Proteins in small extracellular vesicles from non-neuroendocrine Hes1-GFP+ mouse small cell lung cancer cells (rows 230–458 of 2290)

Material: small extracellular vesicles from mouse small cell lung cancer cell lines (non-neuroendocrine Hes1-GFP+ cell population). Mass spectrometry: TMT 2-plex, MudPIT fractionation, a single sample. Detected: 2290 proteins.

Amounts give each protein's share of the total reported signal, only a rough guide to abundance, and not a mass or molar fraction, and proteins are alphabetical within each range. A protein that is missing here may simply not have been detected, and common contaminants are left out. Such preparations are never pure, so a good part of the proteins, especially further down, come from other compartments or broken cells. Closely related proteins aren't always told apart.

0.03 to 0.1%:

| Gene | Description |
| --- | --- |
| Abce1 | ATP-binding cassette sub-family E member 1 |
| Acaca | Acetyl-CoA carboxylase 1 |
| Aco2 | Aconitate hydratase, mitochondrial |
| Acta2 | Actin, aortic smooth muscle |
| Actr1b | Beta-centractin |
| Adss2 | Adenylosuccinate synthetase isozyme 2 |
| Akr1b1 | Aldo-keto reductase family 1 member B1 |
| Aldh2 | Aldehyde dehydrogenase, mitochondrial |
| Ampd2 | AMP deaminase 2 |
| Anxa1 | Annexin A1 |
| Anxa11 | Annexin A11 |
| Anxa3 | Annexin A3 |
| Anxa4 | Annexin A4 |
| Ap1g1 | AP-1 complex subunit gamma-1 |
| Ap2a1 | AP-2 complex subunit alpha-1 |
| Ap2a2 | AP-2 complex subunit alpha-2 |
| Ap2b1 | AP-2 complex subunit beta |
| Ap2m1 | AP-2 complex subunit mu |
| Aplp2 | Amyloid beta precursor like protein 2 |
| Aprt | Adenine phosphoribosyltransferase |
| Arpc1a | Actin-related protein 2/3 complex subunit 1A |
| Arpc4 | Actin-related protein 2/3 complex subunit 4 |
| Arpc5 | Actin-related protein 2/3 complex subunit 5 |
| Asns | Asparagine synthetase [glutamine-hydrolyzing] |
| Atic | Bifunctional purine biosynthesis protein ATIC |
| Atp5f1a | ATP synthase F(1) complex subunit alpha, mitochondrial |
| Atp5f1b | ATP synthase F(1) complex catalytic subunit beta, mitochondrial |
| Atp6v1a | V-type proton ATPase catalytic subunit A |
| Basp1 | Brain acid soluble protein 1 |
| Bgn | Biglycan |
| Birc6 | Dual E2 ubiquitin-conjugating enzyme/E3 ubiquitin-protein ligase BIRC6 |
| Capzb | F-actin-capping protein subunit beta |
| Cdh13 | Cadherin-13 |
| Cdk1 | Cyclin-dependent kinase 1 |
| Chd4 | Chromodomain-helicase-DNA-binding protein 4 |
| Cltb | Clathrin light chain B |
| Cluh | Clustered mitochondria protein homolog |
| Cnot1 | CCR4-NOT transcription complex subunit 1 |
| Col4a2 | Collagen alpha-2(IV) chain |
| Copg1 | Coatomer subunit gamma-1 |
| Cops4 | COP9 signalosome complex subunit 4 |
| Cops7a | COP9 signalosome complex subunit 7a |
| Crmp1 | Dihydropyrimidinase-related protein 1 |
| Csf1 | Macrophage colony-stimulating factor 1 |
| Cspg4 | Chondroitin sulfate proteoglycan 4 |
| Ctnna1 | Catenin alpha-1 |
| Ctps1 | CTP synthase 1 |
| Ctsb | Cathepsin B |
| Ctsd | Cathepsin D |
| Cul1 | Cullin-1 |
| Cul4b | Cullin-4B |
| Cyfip1 | Cytoplasmic FMR1-interacting protein 1 |
| Dctn2 | Dynactin subunit 2 |
| Ddx1 | ATP-dependent RNA helicase DDX1 |
| Ddx6 | Probable ATP-dependent RNA helicase DDX6 |
| Dhx15 | ATP-dependent RNA helicase DHX15 |
| Dhx9 | ATP-dependent RNA helicase A |
| Dnmt1 | DNA (cytosine-5)-methyltransferase 1 |
| Dock11 | Dedicator of cytokinesis protein 11 |
| Dpp3 | Dipeptidyl peptidase 3 |
| Ecm1 | Extracellular matrix protein 1 |
| Eef1b | Elongation factor 1-beta |
| Eftud2 | 116 kDa U5 small nuclear ribonucleoprotein component |
| Ehd1 | EH domain-containing protein 1 |
| Eif2s1 | Eukaryotic translation initiation factor 2 subunit 1 |
| Eif2s3x | Eukaryotic translation initiation factor 2 subunit 3, X-linked |
| Eif3b | Eukaryotic translation initiation factor 3 subunit B |
| Eif3d | Eukaryotic translation initiation factor 3 subunit D |
| Eif3e | Eukaryotic translation initiation factor 3 subunit E |
| Eif3f | Eukaryotic translation initiation factor 3 subunit F |
| Eif3h | Eukaryotic translation initiation factor 3 subunit H |
| Eif3i | Eukaryotic translation initiation factor 3 subunit I |
| Eif3k | Eukaryotic translation initiation factor 3 subunit K |
| Eif4a3 | Eukaryotic initiation factor 4A-III |
| Eif4g1 | Eukaryotic translation initiation factor 4 gamma 1 |
| Emilin1 | EMILIN-1 |
| Ephb3 | Ephrin type-B receptor 3 |
| Ext1 | Exostosin-1 |
| Ezr | Ezrin |
| Farp1 | FERM, ARHGEF and pleckstrin domain-containing protein 1 |
| Fh | Fumarate hydratase, mitochondrial |
| Fkbp4 | Peptidyl-prolyl cis-trans isomerase FKBP4 |
| Fscn1 | Fascin |
| Gapdh | Glyceraldehyde-3-phosphate dehydrogenase |
| Gcn1 | Stalled ribosome sensor GCN1 |
| Gdi2 | Rab GDP dissociation inhibitor beta |
| Gmds | GDP-mannose 4,6 dehydratase |
| Gmps | GMP synthase [glutamine-hydrolyzing] |
| Gnb1 | Guanine nucleotide-binding protein G(I)/G(S)/G(T) subunit beta-1 |
| Got1 | Aspartate aminotransferase, cytoplasmic |
| Got2 | Aspartate aminotransferase, mitochondrial |
| Hexb | Beta-hexosaminidase subunit beta |
| Hnrnpa2b1 | Heterogeneous nuclear ribonucleoproteins A2/B1 |
| Hnrnpab | Heterogeneous nuclear ribonucleoprotein A/B |
| Hnrnpc | Heterogeneous nuclear ribonucleoproteins C1/C2 |
| Hnrnpk | Heterogeneous nuclear ribonucleoprotein K |
| Hprt1 | Hypoxanthine-guanine phosphoribosyltransferase |
| Hspd1 | 60 kDa heat shock protein, mitochondrial |
| Huwe1 | E3 ubiquitin-protein ligase HUWE1 |
| Ilf3 | Interleukin enhancer-binding factor 3 |
| Inhba | Inhibin beta A chain |
| Itga3 | Integrin alpha-3 |
| Klc1 | Kinesin light chain 1 |
| Krt8 | Keratin, type II cytoskeletal 8 |
| Lama4 | Laminin subunit alpha-4 |
| Loxl4 | Lysyl oxidase homolog 4 |
| Luc7l2 | Putative RNA-binding protein Luc7-like 2 |
| Man2b1 | Lysosomal alpha-mannosidase |
| Mars1 | Methionine--tRNA ligase, cytoplasmic |
| Mcm4 | DNA replication licensing factor MCM4 |
| Mcm5 | DNA replication licensing factor MCM5 |
| Mdh2 | Malate dehydrogenase, mitochondrial |
| Mta2 | Metastasis-associated protein MTA2 |
| Mthfd1 | C-1-tetrahydrofolate synthase, cytoplasmic |
| Mtrex | Exosome RNA helicase MTR4 |
| Myh10 | Myosin-10 |
| Nars1 | Asparagine--tRNA ligase, cytoplasmic |
| Ncam1 | Neural cell adhesion molecule 1 |
| Nid1 | Nidogen-1 |
| Npepps | Puromycin-sensitive aminopeptidase |
| Nrdc | Nardilysin |
| Nudc | Nuclear migration protein nudC |
| Olfml2b | Olfactomedin-like protein 2B |
| P10404 | MLV-related proviral Env polyprotein |
| Pa2g4 | Proliferation-associated protein 2G4 |
| Pafah1b1 | Platelet-activating factor acetylhydrolase IB subunit beta |
| Papss1 | Bifunctional 3'-phosphoadenosine 5'-phosphosulfate synthase 1 |
| Parp1 | Poly [ADP-ribose] polymerase 1 |
| Pcsk1 | Neuroendocrine convertase 1 |
| Pdgfc | Platelet-derived growth factor C |
| Pdia4 | Protein disulfide-isomerase A4 |
| Pgam1 | Phosphoglycerate mutase 1 |
| Phgdh | D-3-phosphoglycerate dehydrogenase |
| Plaa | Phospholipase A-2-activating protein |
| Plod1 | Procollagen-lysine,2-oxoglutarate 5-dioxygenase 1 |
| Plxnb2 | Plexin-B2 |
| Polr2b | DNA-directed RNA polymerase II subunit RPB2 |
| Ppib | Peptidyl-prolyl cis-trans isomerase B |
| Ppp1ca | Serine/threonine-protein phosphatase PP1-alpha catalytic subunit |
| Ppp1r7 | Protein phosphatase 1 regulatory subunit 7 |
| Ppp2r2a | Serine/threonine-protein phosphatase 2A 55 kDa regulatory subunit B alpha isoform |
| Prdx2 | Peroxiredoxin-2 |
| Prep | Prolyl endopeptidase |
| Prpf19 | Pre-mRNA-processing factor 19 |
| Psip1 | PC4 and SFRS1-interacting protein |
| Psmb3 | Proteasome subunit beta type-3 |
| Psmb4 | Proteasome subunit beta type-4 |
| Psmb6 | Proteasome subunit beta type-6 |
| Psmc2 | 26S proteasome regulatory subunit 7 |
| Psmc3 | 26S proteasome regulatory subunit 6A |
| Psmc4 | 26S proteasome regulatory subunit 6B |
| Psmc6 | 26S proteasome regulatory subunit 10B |
| Psmd1 | 26S proteasome non-ATPase regulatory subunit 1 |
| Psmd12 | 26S proteasome non-ATPase regulatory subunit 12 |
| Pygb | Glycogen phosphorylase, brain form |
| Ran | GTP-binding nuclear protein Ran |
| Rbbp4 | Histone-binding protein RBBP4 |
| Rcc2 | Protein RCC2 |
| Rdx | Radixin |
| Rpl12 | Large ribosomal subunit protein uL11 |
| Rpl13 | Large ribosomal subunit protein eL13 |
| Rpl13a | Large ribosomal subunit protein uL13 |
| Rpl15 | Large ribosomal subunit protein eL15 |
| Rpl18 | Large ribosomal subunit protein eL18 |
| Rpl18a | Large ribosomal subunit protein eL20 |
| Rpl28 | Large ribosomal subunit protein eL28 |
| Rpl3 | Large ribosomal subunit protein uL3 |
| Rpl6 | Large ribosomal subunit protein eL6 |
| Rpl7a | Large ribosomal subunit protein eL8 |
| Rplp0 | Large ribosomal subunit protein uL10 |
| Rplp2 | Large ribosomal subunit protein P2 |
| Rps15a | Small ribosomal subunit protein uS8 |
| Rps16 | Small ribosomal subunit protein uS9 |
| Rps3a | Small ribosomal subunit protein eS1 |
| Rps4x | Small ribosomal subunit protein eS4 |
| Rps5 | Small ribosomal subunit protein uS7 |
| Rps6 | Small ribosomal subunit protein eS6 |
| Rps8 | Small ribosomal subunit protein eS8 |
| Rps9 | Small ribosomal subunit protein uS4 |
| Rrm1 | Ribonucleoside-diphosphate reductase large subunit |
| Rtcb | RNA-splicing ligase RtcB homolog |
| Ruvbl1 | RuvB-like 1 |
| Sart3 | Spliceosome associated factor 3, U4/U6 recycling protein |
| Sdc4 | Syndecan-4 |
| Sec31a | Protein transport protein Sec31A |
| Sema3a | Semaphorin-3A |
| Septin11 | Septin-11 |
| Serpinh1 | Serpin H1 |
| Sf3a1 | Splicing factor 3A subunit 1 |
| Sf3a3 | Splicing factor 3A subunit 3 |
| Sfpq | Splicing factor, proline- and glutamine-rich |
| Shmt1 | Serine hydroxymethyltransferase, cytosolic |
| Smarca4 | SWI/SNF-related matrix-associated actin-dependent regulator of chromatin subfamily A member 4 |
| Smarca5 | SWI/SNF-related matrix-associated actin-dependent regulator of chromatin subfamily A member 5 |
| Smarcc1 | SWI/SNF complex subunit SMARCC1 |
| Smarcc2 | SWI/SNF complex subunit SMARCC2 |
| Smc4 | Structural maintenance of chromosomes protein 4 |
| Smchd1 | Structural maintenance of chromosomes flexible hinge domain-containing protein 1 |
| Smoc1 | SPARC-related modular calcium-binding protein 1 |
| Snrnp70 | U1 small nuclear ribonucleoprotein 70 kDa |
| Snrpd2 | Small nuclear ribonucleoprotein Sm D2 |
| Srsf1 | Serine/arginine-rich splicing factor 1 |
| Syncrip | Heterogeneous nuclear ribonucleoprotein Q |
| Taldo1 | Transaldolase |
| Thop1 | Thimet oligopeptidase |
| Timp1 | Metalloproteinase inhibitor 1 |
| Timp2 | Metalloproteinase inhibitor 2 |
| Tinagl1 | Tubulointerstitial nephritis antigen-like |
| Top1 | DNA topoisomerase 1 |
| Tpm4 | Tropomyosin alpha-4 chain |
| Tpp2 | Tripeptidyl-peptidase 2 |
| Trim28 | Transcription intermediary factor 1-beta |
| Tsg101 | Tumor susceptibility gene 101 protein |
| Tsn | Translin |
| Tspan14 | Tetraspanin-14 |
| Tubb5 | Tubulin beta-5 chain |
| Txnrd1 | Thioredoxin reductase 1, cytoplasmic |
| Uba2 | SUMO-activating enzyme subunit 2 |
| Upf1 | Regulator of nonsense transcripts 1 |
| Usp5 | Ubiquitin carboxyl-terminal hydrolase 5 |
| Usp7 | Ubiquitin carboxyl-terminal hydrolase 7 |
| Usp9x | Ubiquitin carboxyl-terminal hydrolase 9X |
| Vps35 | Vacuolar protein sorting-associated protein 35 |
| Xpnpep1 | Xaa-Pro aminopeptidase 1 |
| Xpo1 | Exportin-1 |
| Yars1 | Tyrosine--tRNA ligase, cytoplasmic |
| Ybx1 | Y-box-binding protein 1 |
| Ywhah | 14-3-3 protein eta |
| Ywhaq | 14-3-3 protein theta |